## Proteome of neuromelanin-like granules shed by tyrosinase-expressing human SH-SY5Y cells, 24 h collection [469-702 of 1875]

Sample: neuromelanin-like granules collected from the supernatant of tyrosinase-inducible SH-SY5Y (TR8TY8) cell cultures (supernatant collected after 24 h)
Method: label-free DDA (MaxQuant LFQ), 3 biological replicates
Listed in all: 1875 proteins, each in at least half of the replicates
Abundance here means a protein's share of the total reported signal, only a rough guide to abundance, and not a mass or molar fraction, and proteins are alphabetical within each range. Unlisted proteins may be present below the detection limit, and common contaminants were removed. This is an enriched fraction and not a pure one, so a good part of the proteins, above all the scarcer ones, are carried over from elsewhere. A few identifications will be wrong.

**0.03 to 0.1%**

| gene name | protein name | known location |
| --- | --- | --- |
| ANP32E | Acidic leucine-rich nuclear phosphoprotein 32 family member E | cytoplasm and nucleus |
| CHMP2A | Charged multivesicular body protein 2a | late endosome membrane and nucleus |
| COX5A | Cytochrome c oxidase subunit 5A, mitochondrial | mitochondrion |
| HLA-A | HLA class I histocompatibility antigen, A alpha chain | cell membrane and endoplasmic reticulum |
| HSD17B10 | 3-hydroxyacyl-CoA dehydrogenase type-2 | mitochondrion |
| MATR3 | Matrin-3 | nucleus |
| NUP54 | Nucleoporin p54 | nucleus and nuclear pore complex |
| PGAM1 | Phosphoglycerate mutase 1 |  |
| PON2 | Serum paraoxonase/arylesterase 2 | membrane |
| PSMC3 | 26S proteasome regulatory subunit 6A | cytoplasm and nucleus |
| SAMM50 | Sorting and assembly machinery component 50 homolog | mitochondrion and cytoplasm |
| SDC1 | Syndecan-1 | membrane and secreted |
| SERBP1 | SERPINE1 mRNA-binding protein 1 | cytoplasm and nucleus |
| SF3B3 | Splicing factor 3B subunit 3 | nucleus |
| SNRPD2 | Small nuclear ribonucleoprotein Sm D2 | cytoplasm and cytosol |

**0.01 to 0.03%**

| gene | name | known location |
| --- | --- | --- |
| AAAS | Aladin | nucleus and nuclear pore complex |
| ACOX1 | Peroxisomal acyl-coenzyme A oxidase 1 | peroxisome |
| ACTR2 | Actin-related protein 2 | cytoplasm and cytoskeleton |
| ACTR3 | Actin-related protein 3 | cytoplasm and cytoskeleton |
| ADGRL2 | Adhesion G protein-coupled receptor L2 | postsynaptic cell membrane |
| AGPS | Alkyldihydroxyacetonephosphate synthase, peroxisomal | peroxisome |
| AHSA1 | Activator of 90 kDa heat shock protein ATPase homolog 1 | cytoplasm and cytosol |
| ALCAM | CD166 antigen | cell membrane and cell projection |
| ALDH2 | Aldehyde dehydrogenase, mitochondrial | mitochondrion |
| ALMS1 | Centrosome-associated protein ALMS1 | cytoplasm and cytoskeleton |
| ANXA11 | Annexin A11 | cytoplasm and melanosome |
| AP2B1 | AP-2 complex subunit beta | cell membrane and membrane |
| ARHGAP1 | Rho GTPase-activating protein 1 | cytoplasm |
| ARL8A | ADP-ribosylation factor-like protein 8A | late endosome membrane and lysosome |
| ARPC4 | Actin-related protein 2/3 complex subunit 4 | cytoplasm and cytoskeleton |
| ASPH | Aspartyl/asparaginyl beta-hydroxylase | endoplasmic reticulum and sarcoplasmic reticulum membrane |
| ATAD3A | ATPase family AAA domain-containing protein 3A | mitochondrion |
| ATP6V1D | V-type proton ATPase subunit D | membrane and cytoplasmic vesicle |
| B4DLN1 | Mitochondrial dicarboxylate carrier |  |
| BAX | Apoptosis regulator BAX | mitochondrion and cytoplasm |
| BCAP31 | B-cell receptor-associated protein 31 | endoplasmic reticulum |
| BCLAF1 | Bcl-2-associated transcription factor 1 | cytoplasm and nucleus |
| BUB3 | Mitotic checkpoint protein BUB3 | nucleus and chromosome |
| CAPNS1 | Calpain small subunit 1 | cytoplasm and cell membrane |
| CAPRIN1 | Caprin-1 | cytoplasm and cytoplasmic ribonucleoprotein granule |
| CAT | Catalase | peroxisome |
| CBX3 | Chromobox protein homolog 3 | nucleus |
| CCAR2 | Cell cycle and apoptosis regulator protein 2 | nucleus and cytoplasm |
| CD47 | Leukocyte surface antigen CD47 | cell membrane |
| CD81 | CD81 antigen | cell membrane and basolateral cell membrane |
| CDS2 | Phosphatidate cytidylyltransferase 2 | endoplasmic reticulum |
| CHD4 | Chromodomain-helicase-DNA-binding protein 4 | nucleus and cytoplasm |
| CHID1 | Chitinase domain-containing protein 1 | secreted and lysosome |
| CLIC1 | Chloride intracellular channel protein 1 | nucleus and cytoplasm |
| CLPTM1 | Putative lipid scramblase CLPTM1 | membrane |
| COPS3 | COP9 signalosome complex subunit 3 | cytoplasm and nucleus |
| COPS4 | COP9 signalosome complex subunit 4 | cytoplasm and nucleus |
| COX6C | Cytochrome c oxidase subunit 6C | mitochondrion |
| CPNE3 | Copine-3 | nucleus and cytoplasm |
| CPSF6 | Cleavage and polyadenylation specificity factor subunit 6 | nucleus and nucleoplasm |
| CPT1A | Carnitine O-palmitoyltransferase 1, liver isoform | mitochondrion |
| CS | Citrate synthase, mitochondrial | mitochondrion |
| CTSD | Cathepsin D | lysosome and melanosome |
| CYB5A | Cytochrome b5 | endoplasmic reticulum and microsome membrane |
| DBN1 | Drebrin | cytoplasm and cell projection |
| DDB1 | DNA damage-binding protein 1 | cytoplasm and nucleus |
| DDX17 | Probable ATP-dependent RNA helicase DDX17 | nucleus and nucleolus |
| DDX18 | ATP-dependent RNA helicase DDX18 | nucleus and nucleolus |
| DDX3X | ATP-dependent RNA helicase DDX3X | cell membrane and nucleus |
| DEGS1 | Sphingolipid delta(4)-desaturase DES1 | mitochondrion and endoplasmic reticulum |
| DEK | Protein DEK | nucleus |
| DHRS7 | Dehydrogenase/reductase SDR family member 7 | endoplasmic reticulum |
| DHX15 | ATP-dependent RNA helicase DHX15 | nucleus and nucleolus |
| DKC1 | H/ACA ribonucleoprotein complex subunit DKC1 | nucleus and nucleolus |
| DPYSL5 | Dihydropyrimidinase-related protein 5 | cytoplasm |
| DYNC1I2 | Cytoplasmic dynein 1 intermediate chain 2 | cytoplasm and cytoskeleton |
| ECHS1 | Enoyl-CoA hydratase, mitochondrial | mitochondrion |
| EIF2S1 | Eukaryotic translation initiation factor 2 subunit 1 | cytoplasm and stress granule |
| EIF2S3/EIF2S3B | Eukaryotic translation initiation factor 2 subunit 3 | cytoplasm and cytosol |
| EIF3A | Eukaryotic translation initiation factor 3 subunit A | cytoplasm |
| EIF3C/EIF3CL | Eukaryotic translation initiation factor 3 subunit C | cytoplasm |
| EIF3E | Eukaryotic translation initiation factor 3 subunit E | cytoplasm and nucleus |
| EIF3K | Eukaryotic translation initiation factor 3 subunit K | nucleus and cytoplasm |
| EIF3L | Eukaryotic translation initiation factor 3 subunit L | cytoplasm |
| ELAVL4/ELAVL2 | ELAV-like protein 4 | cytoplasm and perikaryon |
| EMC2 | ER membrane protein complex subunit 2 | endoplasmic reticulum |
| EMC3 | ER membrane protein complex subunit 3 | endoplasmic reticulum |
| EMC4 | ER membrane protein complex subunit 4 | endoplasmic reticulum |
| ESYT1 | Extended synaptotagmin-1 | endoplasmic reticulum and cell membrane |
| FAF2 | FAS-associated factor 2 | cytoplasm and lipid droplet |
| FASN | Fatty acid synthase | cytoplasm and melanosome |
| FKBP4 | Peptidyl-prolyl cis-trans isomerase FKBP4 | cytoplasm and cytosol |
| FKBP9 | Peptidyl-prolyl cis-trans isomerase FKBP9 | endoplasmic reticulum |
| FLNA | Filamin-A | cytoplasm and cell cortex |
| FLOT2 | Flotillin-2 | cell membrane and membrane |
| FTSJ3 | pre-rRNA 2'-O-ribose RNA methyltransferase FTSJ3 | nucleus and nucleolus |
| G3BP1 | Ras GTPase-activating protein-binding protein 1 | cytoplasm and cytosol |
| G3BP2 | Ras GTPase-activating protein-binding protein 2 | cytoplasm and stress granule |
| GARS1 | Glycine--tRNA ligase | cytoplasm and cell projection |
| GDAP1 | Ganglioside-induced differentiation-associated protein 1 | mitochondrion and cytoplasm |
| GNA13 | Guanine nucleotide-binding protein subunit alpha-13 | cell membrane and melanosome |
| GNAI2 | Guanine nucleotide-binding protein G(i) subunit alpha-2 | cytoplasm and cytoskeleton |
| GSDME | Gasdermin-E | cell membrane and cytoplasm |
| GTF2I | General transcription factor II-I | cytoplasm and nucleus |
| H1-0 | Histone H1.0 | nucleus and chromosome |
| HP1BP3 | Heterochromatin protein 1-binding protein 3 | nucleus and chromosome |
| HSPA13 | Heat shock 70 kDa protein 13 | microsome and endoplasmic reticulum |
| IDH2 | Isocitrate dehydrogenase [NADP], mitochondrial | mitochondrion |
| IKBIP | Inhibitor of nuclear factor kappa-B kinase-interacting protein | endoplasmic reticulum |
| ILF3 | Interleukin enhancer-binding factor 3 | nucleus and nucleolus |
| INA | Alpha-internexin |  |
| KHSRP | Far upstream element-binding protein 2 | nucleus and cytoplasm |
| LAMP1 | Lysosome-associated membrane glycoprotein 1 | lysosome and endosome membrane |
| LAMP2 | Lysosome-associated membrane glycoprotein 2 | lysosome and endosome membrane |
| LAMTOR1 | Ragulator complex protein LAMTOR1 | lysosome and late endosome membrane |
| LAP3 | Cytosol aminopeptidase | cytoplasm |
| LETM1 | Mitochondrial proton/calcium exchanger protein | mitochondrion |
| LONP1 | Lon protease homolog, mitochondrial | mitochondrion |
| LRPPRC | Leucine-rich PPR motif-containing protein, mitochondrial | mitochondrion and nucleus |
| LSS | Lanosterol synthase | endoplasmic reticulum |
| LUC7L2 | Putative RNA-binding protein Luc7-like 2 | nucleus and nucleoplasm |
| MAGOH/MAGOHB | Protein mago nashi homolog | nucleus and cytoplasm |
| MAP1B | Microtubule-associated protein 1B | cytoplasm and cytoskeleton |
| MAP4 | Microtubule-associated protein 4 | cytoplasm and cytoskeleton |
| MARCKSL1 | MARCKS-related protein | cytoplasm and cytoskeleton |
| MAT2A | S-adenosylmethionine synthase isoform type-2 |  |
| MCM2 | DNA replication licensing factor MCM2 | nucleus and chromosome |
| MCM4 | DNA replication licensing factor MCM4 | nucleus and chromosome |
| MCM5 | DNA replication licensing factor MCM5 | nucleus and chromosome |
| MINPP1 | Multiple inositol polyphosphate phosphatase 1 | endoplasmic reticulum and secreted |
| MPDU1 | Mannose-P-dolichol utilization defect 1 protein | membrane |
| MRPL4 | Large ribosomal subunit protein uL4m | mitochondrion |
| MRPL49 | Large ribosomal subunit protein mL49 | mitochondrion |
| MTFP1 | Mitochondrial fission process protein 1 | mitochondrion |
| MTX2 | Metaxin-2 | mitochondrion |
| NAP1L4 | Nucleosome assembly protein 1-like 4 | nucleus and cytoplasm |
| NASP | Nuclear autoantigenic sperm protein | cytoplasm and nucleus |
| NCLN | BOS complex subunit NCLN | endoplasmic reticulum |
| NDUFA13 | NADH dehydrogenase [ubiquinone] 1 alpha subcomplex subunit 13 | mitochondrion and nucleus |
| NDUFA8 | NADH dehydrogenase [ubiquinone] 1 alpha subcomplex subunit 8 | mitochondrion |
| NDUFA9 | NADH dehydrogenase [ubiquinone] 1 alpha subcomplex subunit 9, mitochondrial | mitochondrion |
| NDUFB10 | NADH dehydrogenase [ubiquinone] 1 beta subcomplex subunit 10 | mitochondrion |
| NDUFS1 | NADH-ubiquinone oxidoreductase 75 kDa subunit, mitochondrial | mitochondrion |
| NDUFS8 | NADH dehydrogenase [ubiquinone] iron-sulfur protein 8, mitochondrial | mitochondrion |
| NIPSNAP2 | Protein NipSnap homolog 2 | mitochondrion |
| NPEPPS | Puromycin-sensitive aminopeptidase | cytoplasm and cytosol |
| NSDHL | Sterol-4-alpha-carboxylate 3-dehydrogenase, decarboxylating | endoplasmic reticulum and lipid droplet |
| NUDC | Nuclear migration protein nudC | cytoplasm and cytoskeleton |
| NUDT5 | ADP-sugar pyrophosphatase | nucleus |
| NUP35 | Nucleoporin NUP35 | nucleus and nuclear pore complex |
| NUP43 | Nucleoporin Nup43 | chromosome and centromere |
| PARK7 | Parkinson disease protein 7 | cell membrane and cytoplasm |
| PDHB | Pyruvate dehydrogenase E1 component subunit beta, mitochondrial | mitochondrion |
| PGAM5 | Serine/threonine-protein phosphatase PGAM5, mitochondrial | mitochondrion |
| PGD | 6-phosphogluconate dehydrogenase, decarboxylating | cytoplasm |
| PNN | Pinin | nucleus and cell junction |
| PPP1CA | Serine/threonine-protein phosphatase PP1-alpha catalytic subunit | cytoplasm and nucleus |
| PRDX5 | Peroxiredoxin-5, mitochondrial | mitochondrion and cytoplasm |
| PRMT5 | Protein arginine N-methyltransferase 5 | cytoplasm and nucleus |
| PSMA6 | Proteasome subunit alpha type-6 | cytoplasm and nucleus |
| PSMA7 | Proteasome subunit alpha type-7 | cytoplasm and nucleus |
| PSMB1 | Proteasome subunit beta type-1 | cytoplasm and nucleus |
| PSMC1 | 26S proteasome regulatory subunit 4 | cytoplasm and nucleus |
| PSMC2 | 26S proteasome regulatory subunit 7 | cytoplasm |
| PSMC5 | 26S proteasome regulatory subunit 8 | cytoplasm and nucleus |
| PSMD4 | 26S proteasome non-ATPase regulatory subunit 4 |  |
| PTRH2 | Peptidyl-tRNA hydrolase 2, mitochondrial | mitochondrion |
| PUF60 | Poly(U)-binding-splicing factor PUF60 | nucleus |
| PYCR2 | Pyrroline-5-carboxylate reductase 2 | cytoplasm and mitochondrion |
| RAB35 | Ras-related protein Rab-35 | cell membrane and membrane |
| RAB5A | Ras-related protein Rab-5A | cell membrane and early endosome membrane |
| RAC1/RAC2 | Ras-related C3 botulinum toxin substrate 1 | cell membrane and melanosome |
| RAP1B/RAP1BL/RAP1A | Ras-related protein Rap-1b | cell membrane and cytoplasm |
| RBFOX2 | RNA binding protein fox-1 homolog 2 | nucleus and cytoplasm |
| RBM14 | RNA-binding protein 14 | nucleus and nucleolus |
| RBP1 | Retinol-binding protein 1 | cytoplasm and lipid droplet |
| RCC1 | Regulator of chromosome condensation | nucleus and chromosome |
| RCC2 | Protein RCC2 | nucleus and nucleolus |
| RPA1 | Replication protein A 70 kDa DNA-binding subunit | nucleus and pml body |
| RPL10 | Large ribosomal subunit protein uL16 | cytoplasm |
| RPL18A | Large ribosomal subunit protein eL20 | cytoplasm |
| RPL19 | Large ribosomal subunit protein eL19 | cytoplasm |
| RPL28 | Large ribosomal subunit protein eL28 | cytoplasm |
| RPL38 | Large ribosomal subunit protein eL38 | cytoplasm |
| RPS11 | Small ribosomal subunit protein uS17 | cytoplasm and nucleus |
| RPS27 | Small ribosomal subunit protein eS27 | cytoplasm and nucleus |
| RPS5 | Small ribosomal subunit protein uS7 | cytoplasm and nucleus |
| RRP9 | U3 small nucleolar RNA-interacting protein 2 | nucleus and nucleolus |
| RSL1D1 | Ribosomal L1 domain-containing protein 1 | nucleus and nucleolus |
| RTRAF | RNA transcription, translation and transport factor protein | nucleus and cytoplasm |
| SDF2 | Stromal cell-derived factor 2 | secreted |
| SEC62 | Translocation protein SEC62 | endoplasmic reticulum |
| SEC63 | Translocation protein SEC63 homolog | endoplasmic reticulum |
| SEL1L | Protein sel-1 homolog 1 | endoplasmic reticulum |
| SEPTIN7 | Septin-7 | cytoplasm and chromosome |
| SEPTIN9 | Septin-9 | cytoplasm and cytoskeleton |
| SLC25A22/SLC25A18 | Mitochondrial glutamate carrier 1 | mitochondrion |
| SLC38A2 | Sodium-coupled neutral amino acid symporter 2 | cell membrane |
| SLC7A5 | Large neutral amino acids transporter small subunit 1 | apical cell membrane and cell membrane |
| SMARCA5 | SWI/SNF-related matrix-associated actin-dependent regulator of chromatin subfamily A member 5 | nucleus and chromosome |
| SMARCB1 | SWI/SNF-related matrix-associated actin-dependent regulator of chromatin subfamily B member 1 | nucleus |
| SMC3 | Structural maintenance of chromosomes protein 3 | nucleus and chromosome |
| SNRNP200 | U5 small nuclear ribonucleoprotein 200 kDa helicase | nucleus |
| SNRPE | Small nuclear ribonucleoprotein E | cytoplasm and cytosol |
| SNU13 | NHP2-like protein 1 | nucleus and nucleolus |
| SRSF6 | Serine/arginine-rich splicing factor 6 | nucleus |
| SSB | Lupus La protein | nucleus |
| STMN1 | Stathmin | cytoplasm and cytoskeleton |
| SUB1 | Activated RNA polymerase II transcriptional coactivator p15 | nucleus |
| SV2A | Synaptic vesicle glycoprotein 2A | presynapse and cytoplasmic vesicle |
| SYNJ2BP | Synaptojanin-2-binding protein | mitochondrion |
| TARS1 | Threonine--tRNA ligase 1, cytoplasmic | cytoplasm |
| TFAM | Transcription factor A, mitochondrial | mitochondrion |
| THRAP3 | Thyroid hormone receptor-associated protein 3 | nucleus and nucleoplasm |
| TIMM23/TIMM23B | Mitochondrial import inner membrane translocase subunit Tim23 | mitochondrion |
| TM9SF2 | Transmembrane 9 superfamily member 2 | endosome membrane and Golgi |
| TM9SF3 | Transmembrane 9 superfamily member 3 | membrane |
| TM9SF4 | Transmembrane 9 superfamily member 4 | membrane and Golgi |
| TMED5 | Transmembrane emp24 domain-containing protein 5 | endoplasmic reticulum and Golgi |
| TOMM20 | Mitochondrial import receptor subunit TOM20 homolog | mitochondrion |
| TOMM70 | Mitochondrial import receptor subunit TOM70 | mitochondrion |
| TOP2B | DNA topoisomerase 2-beta | nucleus and nucleolus |
| TOR1A | Torsin-1A | endoplasmic reticulum and nucleus |
| TOR1AIP2 | Torsin-1A-interacting protein 2 | endoplasmic reticulum and nucleus |
| TPR | Nucleoprotein TPR | nucleus and nuclear pore complex |
| TUBB3 | Tubulin beta-3 chain | cytoplasm and cytoskeleton |
| TUBG1/TUBG2 | Tubulin gamma-1 chain | cytoplasm and cytoskeleton |
| TXN | Thioredoxin | nucleus and cytoplasm |
| TXNDC12 | Thioredoxin domain-containing protein 12 | endoplasmic reticulum |
| U2AF2 | Splicing factor U2AF 65 kDa subunit | nucleus |
| UBA1 | Ubiquitin-like modifier-activating enzyme 1 | cytoplasm and mitochondrion |
| UBQLN2 | Ubiquilin-2 | cytoplasm and nucleus |
| VAMP3/VAMP2 | Vesicle-associated membrane protein 3 | early endosome membrane and recycling endosome membrane |
| VAT1 | Synaptic vesicle membrane protein VAT-1 homolog | cytoplasm and mitochondrion |
| VMP1 | Vacuole membrane protein 1 | endoplasmic reticulum and cell membrane |
| WARS1 | Tryptophan--tRNA ligase, cytoplasmic | cytoplasm |
| WDR18 | WD repeat-containing protein 18 | nucleus and nucleolus |
| YIF1B | Protein YIF1B | endoplasmic reticulum and Golgi |
| YWHAH | 14-3-3 protein eta |  |